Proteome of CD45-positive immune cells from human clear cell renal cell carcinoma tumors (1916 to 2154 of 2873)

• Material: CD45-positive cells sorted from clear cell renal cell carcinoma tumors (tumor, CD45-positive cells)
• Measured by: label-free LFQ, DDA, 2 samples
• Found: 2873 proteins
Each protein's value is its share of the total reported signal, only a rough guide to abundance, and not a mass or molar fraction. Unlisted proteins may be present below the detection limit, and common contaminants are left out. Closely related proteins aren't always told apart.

symbol	accession	protein name	abundance (ppm)	seen in
TJP1	Q07157	Tight junction protein 1	16	1/2
LUC7L3	O95232	Luc7-like protein 3	16	1/2
MICOS10	Q5TGZ0	MICOS complex subunit MIC10	16	1/2
IFITM3	Q01628	Interferon-induced transmembrane protein 3	16	1/2
DAD1	P61803	Dolichyl-diphosphooligosaccharide--protein glycosyltransferase subunit DAD1	16	1/2
IKZF1	Q13422	DNA-binding protein Ikaros	16	1/2
GRSF1	Q12849	G-rich sequence factor 1	16	2/2
PPP1R8	Q12972	Nuclear inhibitor of protein phosphatase 1	16	2/2
HDDC2	Q7Z4H3	5'-deoxynucleotidase HDDC2	16	1/2
ROCK1	Q13464	Rho-associated protein kinase 1	16	1/2
GSTM1	P09488	Glutathione S-transferase Mu 1	16	1/2
PCYOX1L	Q8NBM8	Prenylcysteine oxidase 1-like	16	1/2
EIF2S2	P20042	Eukaryotic translation initiation factor 2 subunit 2	16	1/2
RIDA	P52758	2-iminobutanoate/2-iminopropanoate deaminase	16	1/2
WDR43	Q15061	WD repeat-containing protein 43	16	1/2
MTAP	Q13126	S-methyl-5'-thioadenosine phosphorylase	16	2/2
RBM17	Q96I25	Splicing factor 45	16	1/2
EIF4H	Q15056	Eukaryotic translation initiation factor 4H	16	1/2
ITGAV	P06756	Integrin alpha-V	16	1/2
DNAJA3	Q96EY1	DnaJ homolog subfamily A member 3, mitochondrial	16	1/2
SNX9	Q9Y5X1	Sorting nexin-9	16	1/2
SRRM1	Q8IYB3	Serine/arginine repetitive matrix protein 1	16	1/2
TXNRD1	Q16881	Thioredoxin reductase 1, cytoplasmic	16	2/2
WAS	P42768	Actin nucleation-promoting factor WAS	16	1/2
NDUFB5	O43674	NADH dehydrogenase [ubiquinone] 1 beta subcomplex subunit 5, mitochondrial	16	1/2
FUCA1	P04066	Tissue alpha-L-fucosidase	15	1/2
MAP1S	Q66K74	Microtubule-associated protein 1S	15	1/2
TSNAX	Q99598	Translin-associated protein X	15	2/2
SON	P18583	Protein SON	15	1/2
SMARCE1	Q969G3	SWI/SNF-related matrix-associated actin-dependent regulator of chromatin subfamily E member 1	15	1/2
CRK	P46108	Adapter molecule crk	15	2/2
DUT	P33316	Deoxyuridine 5'-triphosphate nucleotidohydrolase, mitochondrial	15	1/2
TXN2	Q99757	Thioredoxin, mitochondrial	15	1/2
AIP	O00170	AH receptor-interacting protein	15	2/2
CHTOP	Q9Y3Y2	Chromatin target of PRMT1 protein	15	1/2
ACOT7	O00154	Cytosolic acyl coenzyme A thioester hydrolase	15	2/2
SEC62	Q99442	Translocation protein SEC62	15	1/2
TMED1	Q13445	Transmembrane emp24 domain-containing protein 1	15	1/2
MTX1	Q13505	Metaxin-1	15	2/2
GSDMD	P57764	Gasdermin-D	15	2/2
FARSB	Q9NSD9	Phenylalanine--tRNA ligase beta subunit	15	2/2
FBLL1	A6NHQ2	RNA 2'-O-methyltransferase FBLL1	15	1/2
MRPL44	Q9H9J2	Large ribosomal subunit protein mL44	15	1/2
CFHR5	Q9BXR6	Complement factor H-related protein 5	15	1/2
DNPH1	O43598	5-hydroxymethyl-dUMP N-hydrolase	15	1/2
ABCD3	P28288	ATP-binding cassette sub-family D member 3	15	2/2
NADK2	Q4G0N4	NAD kinase 2, mitochondrial	15	1/2
USP39	Q53GS9	Ubiquitin carboxyl-terminal hydrolase 39	15	2/2
AGFG1	P52594	Arf-GAP domain and FG repeat-containing protein 1	15	1/2
ABCD1	P33897	ATP-binding cassette sub-family D member 1	15	1/2
OCIAD2	Q56VL3	OCIA domain-containing protein 2	15	1/2
CBL	P22681	E3 ubiquitin-protein ligase CBL	14	1/2
MME	P08473	Neprilysin	14	1/2
DRG1	Q9Y295	Developmentally-regulated GTP-binding protein 1	14	2/2
MRPL18	Q9H0U6	Large ribosomal subunit protein uL18m	14	1/2
CLIC5/CLIC6	Q9NZA1	Chloride intracellular channel protein 5	14	1/2
RHOT2	Q8IXI1	Mitochondrial Rho GTPase 2	14	1/2
YY1	P25490	Transcriptional repressor protein YY1	14	1/2
LYRM7	Q5U5X0	Complex III assembly factor LYRM7	14	1/2
GIMAP5	Q96F15	GTPase IMAP family member 5	14	1/2
PLEKHA2	Q9HB19	Pleckstrin homology domain-containing family A member 2	14	1/2
ACAP2	Q15057	Arf-GAP with coiled-coil, ANK repeat and PH domain-containing protein 2	14	1/2
GNAS	P63092	Guanine nucleotide-binding protein G(s) subunit alpha isoforms short	14	1/2
UBL5	Q9BZL1	Ubiquitin-like protein 5	14	1/2
ADAM10	O14672	Disintegrin and metalloproteinase domain-containing protein 10	14	2/2
NAXE	Q8NCW5	NAD(P)H-hydrate epimerase	14	1/2
EEA1	Q15075	Early endosome antigen 1	14	1/2
MAN2A1	Q16706	Alpha-mannosidase 2	14	1/2
NECAP2	Q9NVZ3	Adaptin ear-binding coat-associated protein 2	14	2/2
DDX21	Q9NR30	Nucleolar RNA helicase 2	14	1/2
SAFB2	Q14151	Scaffold attachment factor B2	14	1/2
SPARC	P09486	SPARC	14	1/2
BRK1	Q8WUW1	Protein BRICK1	14	2/2
EMC1	Q8N766	ER membrane protein complex subunit 1	14	1/2
PRODH2	Q9UF12	Hydroxyproline dehydrogenase	14	1/2
RANBP1	P43487	Ran-specific GTPase-activating protein	14	2/2
VPS16	Q9H269	Vacuolar protein sorting-associated protein 16 homolog	14	2/2
TMX4	Q9H1E5	Thioredoxin-related transmembrane protein 4	14	1/2
RPRD1B	Q9NQG5	Regulation of nuclear pre-mRNA domain-containing protein 1B	14	1/2
CUTA	O60888	Protein CutA	14	1/2
PSTPIP1	O43586	Proline-serine-threonine phosphatase-interacting protein 1	14	1/2
HARS2	P49590	Histidine--tRNA ligase, mitochondrial	14	1/2
DNASE2	O00115	Deoxyribonuclease-2-alpha	14	1/2
NUP160	Q12769	Nuclear pore complex protein Nup160	14	2/2
LRRFIP1	Q32MZ4	Leucine-rich repeat flightless-interacting protein 1	14	1/2
DYNC1LI2	O43237	Cytoplasmic dynein 1 light intermediate chain 2	13	2/2
RABL3	Q5HYI8	Rab-like protein 3	13	1/2
MAT2A	P31153	S-adenosylmethionine synthase isoform type-2	13	2/2
PSMD7	P51665	26S proteasome non-ATPase regulatory subunit 7	13	2/2
CARS1	P49589	Cysteine--tRNA ligase, cytoplasmic	13	1/2
TACO1	Q9BSH4	Translational activator of cytochrome c oxidase 1	13	1/2
DHRS1	Q96LJ7	Dehydrogenase/reductase SDR family member 1	13	1/2
MARS1	P56192	Methionine--tRNA ligase, cytoplasmic	13	2/2
APOO	Q9BUR5	MICOS complex subunit MIC26	13	1/2
UFSP2	Q9NUQ7	Ufm1-specific protease 2	13	1/2
PLD4	Q96BZ4	5'-3' exonuclease PLD4	13	1/2
SMAP	O00193	Small acidic protein	13	1/2
MBOAT7	Q96N66	Membrane-bound acylglycerophosphatidylinositol O-acyltransferase MBOAT7	13	1/2
IFIT1	P09914	Antiviral innate immune response effector IFIT1	13	1/2
FETUB	Q9UGM5	Fetuin-B	13	1/2
VAMP2	P63027	Vesicle-associated membrane protein 2	13	1/2
A1BG	P04217	Alpha-1B-glycoprotein	13	1/2
GMPPA	Q96IJ6	Mannose-1-phosphate guanylyltransferase regulatory subunit alpha	13	2/2
PPP2R5A	Q15172	Serine/threonine-protein phosphatase 2A 56 kDa regulatory subunit alpha isoform	13	1/2
TUBB2B	Q9BVA1	Tubulin beta-2B chain	13	1/2
PDS5B	Q9NTI5	Sister chromatid cohesion protein PDS5 homolog B	13	2/2
FAM136A	Q96C01	Protein FAM136A	13	1/2
DDX46	Q7L014	Probable ATP-dependent RNA helicase DDX46	13	1/2
DPF2	Q92785	Zinc finger protein ubi-d4	13	1/2
SKIC8	Q9GZS3	Superkiller complex protein 8	13	2/2
FIS1	Q9Y3D6	Mitochondrial fission 1 protein	13	1/2
MFN2	O95140	Mitofusin-2	13	1/2
JUN	P05412	Transcription factor Jun	13	1/2
AIMP1	Q12904	Aminoacyl tRNA synthase complex-interacting multifunctional protein 1	13	1/2
GTF2I	P78347	General transcription factor II-I	13	1/2
TCN1	P20061	Transcobalamin-1	13	1/2
EIF4A2	Q14240	Eukaryotic initiation factor 4A-II	13	1/2
IKBIP	Q70UQ0	Inhibitor of nuclear factor kappa-B kinase-interacting protein	13	1/2
MT1X/MT2A/MT1G	P80297	Metallothionein-1X	13	1/2
EPB41L1	Q9H4G0	Band 4.1-like protein 1	13	2/2
CCL18	P55774	C-C motif chemokine 18	13	1/2
ABLIM1	O14639	Actin-binding LIM protein 1	13	1/2
EML1	O00423	Echinoderm microtubule-associated protein-like 1	13	1/2
TCOF1	Q13428	Treacle protein	13	1/2
SEC24C	P53992	Protein transport protein Sec24C	13	2/2
PPOX	P50336	Protoporphyrinogen oxidase	13	1/2
MRPL46	Q9H2W6	Large ribosomal subunit protein mL46	13	1/2
PTPN11	Q06124	Tyrosine-protein phosphatase non-receptor type 11	13	2/2
CPSF7	Q8N684	Cleavage and polyadenylation specificity factor subunit 7	13	1/2
PPP1R9B	Q96SB3	Neurabin-2	13	1/2
MMAA	Q8IVH4	Methylmalonic aciduria type A protein, mitochondrial	13	1/2
CNRIP1	Q96F85	CB1 cannabinoid receptor-interacting protein 1	13	2/2
GLOD4	Q9HC38	Glyoxalase domain-containing protein 4	12	1/2
RPS21	P63220	Small ribosomal subunit protein eS21	12	1/2
MAP2K2	P36507	Dual specificity mitogen-activated protein kinase kinase 2	12	1/2
AP2S1	P53680	AP-2 complex subunit sigma	12	1/2
UCHL5	Q9Y5K5	Ubiquitin carboxyl-terminal hydrolase isozyme L5	12	2/2
H2AX/H2AC1	P16104	Histone H2AX	12	1/2
NUDC	Q9Y266	Nuclear migration protein nudC	12	1/2
ESYT2	A0FGR8	Extended synaptotagmin-2	12	2/2
CBX1	P83916	Chromobox protein homolog 1	12	1/2
NUP35	Q8NFH5	Nucleoporin NUP35	12	1/2
KANK2	Q63ZY3	KN motif and ankyrin repeat domain-containing protein 2	12	1/2
NDUFB11	Q9NX14	NADH dehydrogenase [ubiquinone] 1 beta subcomplex subunit 11, mitochondrial	12	1/2
FOXK1	P85037	Forkhead box protein K1	12	2/2
TNPO3	Q9Y5L0	Transportin-3	12	1/2
NDUFB1	O75438	NADH dehydrogenase [ubiquinone] 1 beta subcomplex subunit 1	12	1/2
DECR2	Q9NUI1	Peroxisomal 2,4-dienoyl-CoA reductase [(3E)-enoyl-CoA-producing]	12	1/2
DUSP3	P51452	Dual specificity protein phosphatase 3	12	2/2
HBM	Q6B0K9	Hemoglobin subunit mu	12	1/2
MPP1	Q00013	55 kDa erythrocyte membrane protein	12	2/2
ACSF3	Q4G176	Malonate--CoA ligase ACSF3, mitochondrial	12	1/2
PECR	Q9BY49	Peroxisomal trans-2-enoyl-CoA reductase	12	1/2
DYNLRB1	Q9NP97	Dynein light chain roadblock-type 1	12	2/2
HSPG2	P98160	Basement membrane-specific heparan sulfate proteoglycan core protein	12	1/2
DNPEP	Q9ULA0	Aspartyl aminopeptidase	12	1/2
RBBP9	O75884	Serine hydrolase RBBP9	12	2/2
MTARC2	Q969Z3	Mitochondrial amidoxime reducing component 2	12	2/2
BGN	P21810	Biglycan	12	1/2
PREB	Q9HCU5	Guanine nucleotide-exchange factor SEC12	12	1/2
DDX19A/DDX19B	Q9NUU7	ATP-dependent RNA helicase DDX19A	12	1/2
MT-ATP8	P03928	ATP synthase F(0) complex subunit 8	12	1/2
ADD3	Q9UEY8	Gamma-adducin	12	2/2
HACD3	Q9P035	Very-long-chain (3R)-3-hydroxyacyl-CoA dehydratase 3	12	1/2
FADD	Q13158	FAS-associated death domain protein	12	2/2
CSTF2/CSTF2T	P33240	Cleavage stimulation factor subunit 2	12	1/2
MAIP1	Q8WWC4	m-AAA protease-interacting protein 1, mitochondrial	12	1/2
AGR2	O95994	Anterior gradient protein 2 homolog	12	1/2
FAU	P62861	Ubiquitin-like FUBI-ribosomal protein eS30 fusion protein	12	1/2
HSBP1	O75506	Heat shock factor-binding protein 1	12	1/2
SPRYD4	Q8WW59	SPRY domain-containing protein 4	12	1/2
CHMP5	Q9NZZ3	Charged multivesicular body protein 5	12	1/2
EIF3L	Q9Y262	Eukaryotic translation initiation factor 3 subunit L	11	1/2
IGFBP1	P08833	Insulin-like growth factor-binding protein 1	11	1/2
IGFBP2	P18065	Insulin-like growth factor-binding protein 2	11	1/2
PPFIBP1	Q86W92	Liprin-beta-1	11	1/2
ATAD3B	Q5T9A4	ATPase family AAA domain-containing protein 3B	11	1/2
NOLC1	Q14978	Nucleolar and coiled-body phosphoprotein 1	11	2/2
MRPL10	Q7Z7H8	Large ribosomal subunit protein uL10m	11	1/2
TMEM70	Q9BUB7	Transmembrane protein 70, mitochondrial	11	1/2
NMNAT1	Q9HAN9	Nicotinamide/nicotinic acid mononucleotide adenylyltransferase 1	11	1/2
ITPR1	Q14643	Inositol 1,4,5-trisphosphate-gated calcium channel ITPR1	11	1/2
SDHC	Q99643	Succinate dehydrogenase cytochrome b560 subunit, mitochondrial	11	1/2
MOSPD2	Q8NHP6	Motile sperm domain-containing protein 2	11	2/2
UBQLN1	Q9UMX0	Ubiquilin-1	11	1/2
PTPA	Q15257	Serine/threonine-protein phosphatase 2A activator	11	2/2
PRAM1	Q96QH2	PML-RARA-regulated adapter molecule 1	11	1/2
GLRX3	O76003	Glutaredoxin-3	11	1/2
NCOA5	Q9HCD5	Nuclear receptor coactivator 5	11	1/2
SORD	Q00796	Sorbitol dehydrogenase	11	2/2
IGLV3-21	P80748	Immunoglobulin lambda variable 3-21	11	1/2
CSNK2A2	P19784	Casein kinase II subunit alpha'	11	2/2
NRBP1	Q9UHY1	Nuclear receptor-binding protein	11	2/2
HDLBP	Q00341	Vigilin	11	1/2
ABHD12	Q8N2K0	Lysophosphatidylserine lipase ABHD12	11	1/2
MTCH1	Q9NZJ7	Mitochondrial carrier homolog 1	11	1/2
COPZ1	P61923	Coatomer subunit zeta-1	11	2/2
DDX18	Q9NVP1	ATP-dependent RNA helicase DDX18	11	1/2
BUD31	P41223	Protein BUD31 homolog	11	1/2
WDR18	Q9BV38	WD repeat-containing protein 18	11	1/2
ZNF207	O43670	BUB3-interacting and GLEBS motif-containing protein ZNF207	11	1/2
EVL	Q9UI08	Ena/VASP-like protein	11	1/2
RBX1	P62877	E3 ubiquitin-protein ligase RBX1	11	1/2
MRPL23	Q16540	Large ribosomal subunit protein uL23m	11	1/2
PSTPIP2	Q9H939	Proline-serine-threonine phosphatase-interacting protein 2	11	1/2
TP53BP1	Q12888	TP53-binding protein 1	11	1/2
LBP	P18428	Lipopolysaccharide-binding protein	11	2/2
MPST	P25325	3-mercaptopyruvate sulfurtransferase	11	1/2
ARG1	P05089	Arginase-1	11	1/2
NHERF2	Q15599	Na(+)/H(+) exchange regulatory cofactor NHE-RF2	11	1/2
COASY	Q13057	Bifunctional coenzyme A synthase	11	2/2
CD58	P19256	Lymphocyte function-associated antigen 3	11	1/2
THOC6	Q86W42	THO complex subunit 6	11	1/2
RPL36	Q9Y3U8	Large ribosomal subunit protein eL36	11	1/2
NSUN2	Q08J23	RNA cytosine C(5)-methyltransferase NSUN2	11	2/2
RPL38	P63173	Large ribosomal subunit protein eL38	11	1/2
ARHGAP30	Q7Z6I6	Rho GTPase-activating protein 30	11	2/2
ENO2	P09104	Gamma-enolase	11	1/2
PSMD9	O00233	26S proteasome non-ATPase regulatory subunit 9	11	1/2
IGHV5-51/IGHV5-10-1	A0A0C4DH38	Immunoglobulin heavy variable 5-51	11	1/2
PLBD2	Q8NHP8	Putative phospholipase B-like 2	11	1/2
PTPN7	P35236	Tyrosine-protein phosphatase non-receptor type 7	11	1/2
PKN1	Q16512	Serine/threonine-protein kinase N1	11	1/2
IFIT2	P09913	Interferon-induced protein with tetratricopeptide repeats 2	11	1/2
CHI3L1	P36222	Chitinase-3-like protein 1	11	2/2
RGPD3/RGPD4/RGPD5/…	A6NKT7	RanBP2-like and GRIP domain-containing protein 3	11	1/2
NDUFB7	P17568	NADH dehydrogenase [ubiquinone] 1 beta subcomplex subunit 7	11	1/2
EIF3K	Q9UBQ5	Eukaryotic translation initiation factor 3 subunit K	11	1/2
PPME1	Q9Y570	Protein phosphatase methylesterase 1	11	1/2
ACSL3	O95573	Fatty acid CoA ligase Acsl3	10	1/2
LARS1	Q9P2J5	Leucine--tRNA ligase, cytoplasmic	10	1/2
DDAH2	O95865	Putative hydrolase DDAH2	10	1/2
ITGA6	P23229	Integrin alpha-6	10	1/2
LYPLA2	O95372	Acyl-protein thioesterase 2	10	2/2
FKBP5	Q13451	Peptidyl-prolyl cis-trans isomerase FKBP5	10	2/2
NOP2	P46087	28S rRNA (cytosine(4447)-C(5))-methyltransferase	10	1/2
NUDT2	P50583	Bis(5'-nucleosyl)-tetraphosphatase [asymmetrical]	10	2/2
GCN1	Q92616	Stalled ribosome sensor GCN1	10	2/2
EIF4E	P06730	Eukaryotic translation initiation factor 4E	10	1/2